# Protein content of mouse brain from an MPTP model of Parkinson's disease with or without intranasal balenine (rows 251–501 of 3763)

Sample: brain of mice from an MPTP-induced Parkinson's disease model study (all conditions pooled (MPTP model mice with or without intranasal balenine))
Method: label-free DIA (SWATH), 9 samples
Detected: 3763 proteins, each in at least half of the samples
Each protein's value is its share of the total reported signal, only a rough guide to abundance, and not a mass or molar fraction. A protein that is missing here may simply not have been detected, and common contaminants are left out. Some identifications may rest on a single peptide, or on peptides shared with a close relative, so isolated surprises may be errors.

251. Nipsnap1 (Protein NipSnap homolog 1) [700 ppm]
252. Lin7a (Protein lin-7 homolog A) [700 ppm]
253. Lasp1 (LIM and SH3 domain protein 1) [700 ppm]
254. Ak3 (GTP:AMP phosphotransferase AK3, mitochondrial) [700 ppm]
255. Psma5 (Proteasome subunit alpha type-5) [690 ppm]
256. Sdha (Succinate dehydrogenase [ubiquinone] flavoprotein subunit, mitochondrial) [690 ppm]
257. Psmb4 (Proteasome subunit beta type-4) [690 ppm]
258. Capza2 (F-actin-capping protein subunit alpha-2) [680 ppm]
259. Gpd2 (Glycerol-3-phosphate dehydrogenase, mitochondrial) [680 ppm]
260. Ap2a2 (AP-2 complex subunit alpha-2) [680 ppm]
261. Sdhb (Succinate dehydrogenase [ubiquinone] iron-sulfur subunit, mitochondrial) [680 ppm]
262. Ina (Alpha-internexin) [680 ppm]
263. Eif4h (Eukaryotic translation initiation factor 4H) [670 ppm]
264. Myl12b/Myl9 (Myosin regulatory light chain 12B) [670 ppm]
265. Sirt2 (NAD-dependent protein deacetylase sirtuin-2) [660 ppm]
266. Scn10a (Sodium channel protein type 10 subunit alpha) [650 ppm]
267. Acat1 (Acetyl-CoA acetyltransferase, mitochondrial) [650 ppm]
268. Rps21 (Small ribosomal subunit protein eS21) [650 ppm]
269. Aldh4a1 (Delta-1-pyrroline-5-carboxylate dehydrogenase, mitochondrial) [650 ppm]
270. Ndufa2 (NADH dehydrogenase [ubiquinone] 1 alpha subcomplex subunit 2) [650 ppm]
271. Hspa1b/Hspa1a (Heat shock 70 kDa protein 1B) [650 ppm]
272. Hk1 (Hexokinase-1) [650 ppm]
273. Atp5if1 (ATPase inhibitor, mitochondrial) [650 ppm]
274. Cox5b (Cytochrome c oxidase subunit 5B, mitochondrial) [640 ppm]
275. Ddah1 (N(G),N(G)-dimethylarginine dimethylaminohydrolase 1) [640 ppm]
276. Hebp1 (Heme-binding protein 1) [640 ppm]
277. Napb (Beta-soluble NSF attachment protein) [640 ppm]
278. Tom1l2 (TOM1-like protein 2) [630 ppm]
279. Rpsa (Small ribosomal subunit protein uS2) [630 ppm]
280. Ndufb10 (NADH dehydrogenase [ubiquinone] 1 beta subcomplex subunit 10) [630 ppm]
281. Idh2 (Isocitrate dehydrogenase [NADP], mitochondrial) [630 ppm]
282. Palm (Paralemmin-1) [630 ppm]
283. Ppp2r1a (Serine/threonine-protein phosphatase 2A 65 kDa regulatory subunit A alpha isoform) [620 ppm]
284. Acp1 (Low molecular weight phosphotyrosine protein phosphatase) [620 ppm]
285. Ppp2r2a (Serine/threonine-protein phosphatase 2A 55 kDa regulatory subunit B alpha isoform) [620 ppm]
286. Dpysl3 (Dihydropyrimidinase-related protein 3) [620 ppm]
287. Rad23a/Rad23b (UV excision repair protein RAD23 homolog A) [610 ppm]
288. Ahcyl1 (S-adenosylhomocysteine hydrolase-like protein 1) [610 ppm]
289. Ndufs3 (NADH dehydrogenase [ubiquinone] iron-sulfur protein 3, mitochondrial) [610 ppm]
290. Abat (4-aminobutyrate aminotransferase, mitochondrial) [610 ppm]
291. Psma1 (Proteasome subunit alpha type-1) [600 ppm]
292. Esd (S-formylglutathione hydrolase) [600 ppm]
293. Ndufv1 (NADH dehydrogenase [ubiquinone] flavoprotein 1, mitochondrial) [600 ppm]
294. Ptms (Parathymosin) [600 ppm]
295. Dazap1 (DAZ-associated protein 1) [600 ppm]
296. Ctsd (Cathepsin D) [590 ppm]
297. Penk (Proenkephalin-A) [590 ppm]
298. Tbca (Tubulin-specific chaperone A) [590 ppm]
299. Mt3 (Metallothionein-3) [580 ppm]
300. Cs (Citrate synthase, mitochondrial) [580 ppm]
301. Pcbp1 (Poly(rC)-binding protein 1) [580 ppm]
302. Upf1 (Regulator of nonsense transcripts 1) [580 ppm]
303. Pdxk (Pyridoxal kinase) [580 ppm]
304. Lgalsl (Galectin-related protein) [580 ppm]
305. Hnrnpa2b1 (Heterogeneous nuclear ribonucleoproteins A2/B1) [580 ppm]
306. Taldo1 (Transaldolase) [580 ppm]
307. Cbr1 (Carbonyl reductase [NADPH] 1) [570 ppm]
308. Echs1 (Enoyl-CoA hydratase, mitochondrial) [570 ppm]
309. Phb1 (Prohibitin 1) [570 ppm]
310. Psma3 (Proteasome subunit alpha type-3) [570 ppm]
311. Nsfl1c (NSFL1 cofactor p47) [560 ppm]
312. Ndufs8 (NADH dehydrogenase [ubiquinone] iron-sulfur protein 8, mitochondrial) [560 ppm]
313. Eef1b (Elongation factor 1-beta) [560 ppm]
314. Sucla2 (Succinate--CoA ligase [ADP-forming] subunit beta, mitochondrial) [560 ppm]
315. Idh3g (Isocitrate dehydrogenase [NAD] subunit gamma 1, mitochondrial) [560 ppm]
316. Gng2 (Guanine nucleotide-binding protein G(I)/G(S)/G(O) subunit gamma-2) [550 ppm]
317. Vcan (Versican core protein) [550 ppm]
318. Gatd1 (Glutamine amidotransferase-like class 1 domain-containing protein 1) [550 ppm]
319. Ndufa12 (NADH dehydrogenase [ubiquinone] 1 alpha subcomplex subunit 12) [550 ppm]
320. Rps25 (Small ribosomal subunit protein eS25) [550 ppm]
321. Nipsnap2 (Protein NipSnap homolog 2) [550 ppm]
322. Cct2 (T-complex protein 1 subunit beta) [550 ppm]
323. Prkar2b (cAMP-dependent protein kinase type II-beta regulatory subunit) [540 ppm]
324. Txnl1 (Thioredoxin-like protein 1) [540 ppm]
325. Pin1 (Peptidyl-prolyl cis-trans isomerase NIMA-interacting 1) [540 ppm]
326. Ptges3 (Prostaglandin E synthase 3) [540 ppm]
327. Sumo2/Sumo3 (Small ubiquitin-related modifier 2) [530 ppm]
328. Tnr (Tenascin-R) [530 ppm]
329. Akr1a1 (Aldo-keto reductase family 1 member A1) [530 ppm]
330. Prdx4 (Peroxiredoxin-4) [530 ppm]
331. Scg2 (Secretogranin-2) [520 ppm]
332. Atp5pb (ATP synthase peripheral stalk subunit b, mitochondrial) [520 ppm]
333. Pea15 (Astrocytic phosphoprotein PEA-15) [520 ppm]
334. Purb (Transcriptional regulator protein Pur-beta) [520 ppm]
335. Vdac2 (Non-selective voltage-gated ion channel VDAC2) [520 ppm]
336. Uqcrq (Cytochrome b-c1 complex subunit 8) [520 ppm]
337. Sh3glb2 (Endophilin-B2) [520 ppm]
338. Psma6 (Proteasome subunit alpha type-6) [520 ppm]
339. Tmsb10 (Thymosin beta-10) [520 ppm]
340. Etfa (Electron transfer flavoprotein subunit alpha, mitochondrial) [520 ppm]
341. Slc1a2 (Excitatory amino acid transporter 2) [520 ppm]
342. Qdpr (Dihydropteridine reductase) [510 ppm]
343. Nefl (Neurofilament light polypeptide) [510 ppm]
344. Rhoa/Rhoc/Rhob (Transforming protein RhoA) [510 ppm]
345. Aldh6a1 (Methylmalonate-semialdehyde/malonate-semialdehyde dehydrogenase [acylating], mitochondrial) [510 ppm]
346. Dynlrb1 (Dynein light chain roadblock-type 1) [510 ppm]
347. Cotl1 (Coactosin-like protein) [510 ppm]
348. Eif4b (Eukaryotic translation initiation factor 4B) [510 ppm]
349. Strn3 (Striatin-3) [500 ppm]
350. Ndufa5 (NADH dehydrogenase [ubiquinone] 1 alpha subcomplex subunit 5) [500 ppm]
351. Pgrmc1 (Membrane-associated progesterone receptor component 1) [500 ppm]
352. Naxe (NAD(P)H-hydrate epimerase) [500 ppm]
353. Hsbp1 (Heat shock factor-binding protein 1) [500 ppm]
354. Mog (Myelin-oligodendrocyte glycoprotein) [500 ppm]
355. Tubb2b (Tubulin beta-2B chain) [500 ppm]
356. Srsf2 (Serine/arginine-rich splicing factor 2) [490 ppm]
357. Skp1 (S-phase kinase-associated protein 1) [490 ppm]
358. Map4 (Microtubule-associated protein 4) [490 ppm]
359. Eef2 (Elongation factor 2) [490 ppm]
360. Arpc2 (Actin-related protein 2/3 complex subunit 2) [490 ppm]
361. Prdx3 (Thioredoxin-dependent peroxide reductase, mitochondrial) [490 ppm]
362. Map6d1 (MAP6 domain-containing protein 1) [480 ppm]
363. Tpt1 (Translationally-controlled tumor protein) [480 ppm]
364. Mtpn (Myotrophin) [480 ppm]
365. Rab35 (Ras-related protein Rab-35) [480 ppm]
366. Ubqln1 (Ubiquilin-1) [480 ppm]
367. Ranbp1 (Ran-specific GTPase-activating protein) [480 ppm]
368. Actr3 (Actin-related protein 3) [480 ppm]
369. Pld3 (5'-3' exonuclease PLD3) [470 ppm]
370. Septin8 (Septin-8) [470 ppm]
371. Pc (Pyruvate carboxylase, mitochondrial) [470 ppm]
372. Asrgl1 (Isoaspartyl peptidase/L-asparaginase) [470 ppm]
373. Nutf2 (Nuclear transport factor 2) [470 ppm]
374. Gcsh (Glycine cleavage system H protein, mitochondrial) [470 ppm]
375. Hras/Nras (GTPase HRas) [470 ppm]
376. Anp32a (Acidic leucine-rich nuclear phosphoprotein 32 family member A) [470 ppm]
377. Atic (Bifunctional purine biosynthesis protein ATIC) [470 ppm]
378. Nudt3 (Diphosphoinositol polyphosphate phosphohydrolase 1) [470 ppm]
379. Impa1 (Inositol monophosphatase 1) [470 ppm]
380. Actr2 (Actin-related protein 2) [460 ppm]
381. Ppp1r7 (Protein phosphatase 1 regulatory subunit 7) [460 ppm]
382. Tmprss13 (Transmembrane protease serine 13) [460 ppm, found in 8 of 9]
383. Timm8b (Mitochondrial import inner membrane translocase subunit Tim8 B) [460 ppm]
384. Actr1b (Beta-centractin) [460 ppm]
385. Chchd3 (MICOS complex subunit Mic19) [460 ppm]
386. Tsc22d1 (TSC22 domain family protein 1) [450 ppm]
387. Wdr1 (WD repeat-containing protein 1) [450 ppm]
388. Set (Protein SET) [450 ppm]
389. Rpl31 (Large ribosomal subunit protein eL31) [450 ppm]
390. Gdi2 (Rab GDP dissociation inhibitor beta) [450 ppm]
391. Atox1 (Copper transport protein ATOX1) [450 ppm]
392. Phf24 (PHD finger protein 24) [440 ppm]
393. Atp6v1g2 (V-type proton ATPase subunit G 2) [440 ppm]
394. Gnb5 (Guanine nucleotide-binding protein subunit beta-5) [440 ppm]
395. Pfdn2 (Prefoldin subunit 2) [440 ppm]
396. Akr1b1 (Aldo-keto reductase family 1 member B1) [440 ppm]
397. Ndufs4 (NADH dehydrogenase [ubiquinone] iron-sulfur protein 4, mitochondrial) [440 ppm]
398. Calb1 (Calbindin) [440 ppm]
399. Psmb7 (Proteasome subunit beta type-7) [440 ppm]
400. Rab14 (Ras-related protein Rab-14) [440 ppm]
401. Cuta (Protein CutA) [440 ppm]
402. Hpca/Hpcal1 (Neuron-specific calcium-binding protein hippocalcin) [430 ppm]
403. Mapre2 (Microtubule-associated protein RP/EB family member 2) [430 ppm]
404. Coro1a (Coronin-1A) [430 ppm]
405. Eef1d (Elongation factor 1-delta) [430 ppm]
406. Pdia3 (Protein disulfide-isomerase A3) [430 ppm]
407. H1-4 (Histone H1.4) [430 ppm]
408. Septin3 (Neuronal-specific septin-3) [430 ppm]
409. Ndrg1 (Protein NDRG1) [430 ppm]
410. Kif5c/Kif5a/Kif5b (Kinesin heavy chain isoform 5C) [420 ppm]
411. Map1lc3b/Map1lc3a (Microtubule-associated protein 1 light chain 3 beta) [420 ppm]
412. Sv2b (Synaptic vesicle glycoprotein 2B) [420 ppm]
413. Ncan (Neurocan core protein) [420 ppm]
414. Arpc5 (Actin-related protein 2/3 complex subunit 5) [420 ppm]
415. Aak1 (AP2-associated protein kinase 1) [420 ppm]
416. Rpl26 (Large ribosomal subunit protein uL24) [420 ppm]
417. Tsr2 (Pre-rRNA-processing protein TSR2 homolog) [420 ppm]
418. Vdac3 (Non-selective voltage-gated ion channel VDAC3) [420 ppm]
419. Mark1 (Serine/threonine-protein kinase MARK1) [420 ppm]
420. Slc25a22 (Mitochondrial glutamate carrier 1) [420 ppm]
421. Ptprk (Receptor-type tyrosine-protein phosphatase kappa) [420 ppm]
422. Tubb1 (Tubulin beta-1 chain) [420 ppm]
423. Phgdh (D-3-phosphoglycerate dehydrogenase) [410 ppm]
424. Rps18 (Small ribosomal subunit protein uS13) [410 ppm]
425. Crip2 (Cysteine-rich protein 2) [410 ppm]
426. Aspa (Aspartoacylase) [410 ppm]
427. Dctn3 (Dynactin subunit 3) [410 ppm]
428. Oxr1 (Oxidation resistance protein 1) [410 ppm]
429. Acyp1 (Acylphosphatase-1) [410 ppm]
430. Atp1a2 (Sodium/potassium-transporting ATPase subunit alpha-2) [410 ppm]
431. Cmpk1 (UMP-CMP kinase) [410 ppm]
432. Ap1b1/Ap2b1 (AP-1 complex subunit beta-1) [410 ppm]
433. Eif5a/Eif5a2 (Eukaryotic translation initiation factor 5A-1) [410 ppm]
434. Arl3 (ADP-ribosylation factor-like protein 3) [400 ppm]
435. Ndufv3 (NADH dehydrogenase [ubiquinone] flavoprotein 3, mitochondrial) [400 ppm]
436. Sptan1 (Spectrin alpha chain, non-erythrocytic 1) [400 ppm]
437. Vapa (Vesicle-associated membrane protein-associated protein A) [400 ppm]
438. Cpne6 (Copine-6) [400 ppm]
439. Tpm3 (Tropomyosin alpha-3 chain) [400 ppm]
440. Cct4 (T-complex protein 1 subunit delta) [400 ppm]
441. Cap2 (Adenylyl cyclase-associated protein 2) [400 ppm]
442. Arpp21 (cAMP-regulated phosphoprotein 21) [390 ppm]
443. Ndufb9 (NADH dehydrogenase [ubiquinone] 1 beta subcomplex subunit 9) [390 ppm]
444. Spr (Sepiapterin reductase) [390 ppm]
445. Gpr158 (Metabotropic glycine receptor) [390 ppm]
446. Gpm6a (Neuronal membrane glycoprotein M6-a) [390 ppm]
447. Abcb6 (ATP-binding cassette sub-family B member 6) [390 ppm]
448. Phyhip (Phytanoyl-CoA hydroxylase-interacting protein) [390 ppm]
449. Ppa2 (Inorganic pyrophosphatase 2, mitochondrial) [390 ppm]
450. Sfpq (Splicing factor, proline- and glutamine-rich) [390 ppm]
451. Rps10 (Small ribosomal subunit protein eS10) [390 ppm]
452. Rpl30 (Large ribosomal subunit protein eL30) [390 ppm]
453. Dnaja2 (DnaJ homolog subfamily A member 2) [390 ppm]
454. Lap3 (Cytosol aminopeptidase) [390 ppm]
455. Eci2 (Enoyl-CoA delta isomerase 2) [390 ppm]
456. Capzb (F-actin-capping protein subunit beta) [390 ppm]
457. Pgls (6-phosphogluconolactonase) [380 ppm]
458. Dpysl5 (Dihydropyrimidinase-related protein 5) [380 ppm]
459. Adk (Adenosine kinase) [380 ppm]
460. Rps19 (Small ribosomal subunit protein eS19) [380 ppm]
461. Grb2 (Growth factor receptor-bound protein 2) [380 ppm]
462. Usp5 (Ubiquitin carboxyl-terminal hydrolase 5) [380 ppm]
463. Bsg (Basigin) [380 ppm]
464. Cst3 (Cystatin-C) [380 ppm]
465. Ndufa10 (NADH dehydrogenase [ubiquinone] 1 alpha subcomplex subunit 10, mitochondrial) [380 ppm]
466. Plpbp (Pyridoxal phosphate homeostasis protein) [380 ppm]
467. Snx12 (Sorting nexin-12) [380 ppm]
468. Sv2a (Synaptic vesicle glycoprotein 2A) [380 ppm]
469. Wasf1 (Actin-binding protein WASF1) [380 ppm]
470. Hsp90b1 (Endoplasmin) [380 ppm]
471. Add1 (Alpha-adducin) [380 ppm]
472. Psmb1 (Proteasome subunit beta type-1) [370 ppm]
473. Mapk1 (Mitogen-activated protein kinase 1) [370 ppm]
474. Pdia6 (Protein disulfide-isomerase A6) [370 ppm]
475. Pcbp2/Pcbp3 (Poly(rC)-binding protein 2) [370 ppm]
476. P4hb (Protein disulfide-isomerase) [370 ppm]
477. Psat1 (Phosphoserine aminotransferase) [360 ppm]
478. Ndufab1 (Acyl carrier protein, mitochondrial) [360 ppm]
479. Pafah1b2 (Platelet-activating factor acetylhydrolase IB subunit alpha2) [360 ppm]
480. Dbnl (Drebrin-like protein) [360 ppm]
481. Map2k1/Map2k2 (Dual specificity mitogen-activated protein kinase kinase 1) [360 ppm]
482. Cpe (Carboxypeptidase E) [360 ppm]
483. Cntn1 (Contactin-1) [360 ppm]
484. Pdhx (Pyruvate dehydrogenase protein X component, mitochondrial) [360 ppm]
485. Ndufa6 (NADH dehydrogenase [ubiquinone] 1 alpha subcomplex subunit 6) [350 ppm]
486. Atp6v1d (V-type proton ATPase subunit D) [350 ppm]
487. Ctbp1/Ctbp2 (C-terminal-binding protein 1) [350 ppm]
488. Rab6a (Ras-related protein Rab-6A) [350 ppm]
489. Hspa4l (Heat shock 70 kDa protein 4L) [350 ppm]
490. Mag (Myelin-associated glycoprotein) [350 ppm]
491. Immt (MICOS complex subunit Mic60) [350 ppm]
492. Cox4i1 (Cytochrome c oxidase subunit 4 isoform 1, mitochondrial) [350 ppm]
493. Pfkm (ATP-dependent 6-phosphofructokinase, muscle type) [350 ppm]
494. Fkbp2 (Peptidyl-prolyl cis-trans isomerase FKBP2) [350 ppm]
495. Ap2a1 (AP-2 complex subunit alpha-1) [350 ppm]
496. Nrcam (Neuronal cell adhesion molecule) [350 ppm]
497. Wdr13 (WD repeat-containing protein 13) [350 ppm]
498. Rab7a (Ras-related protein Rab-7a) [350 ppm]
499. Gmfg/Gmfb (Glia maturation factor gamma) [350 ppm]
500. Ppp1cb (Serine/threonine-protein phosphatase PP1-beta catalytic subunit) [350 ppm]
501. Cnrip1 (CB1 cannabinoid receptor-interacting protein 1) [340 ppm]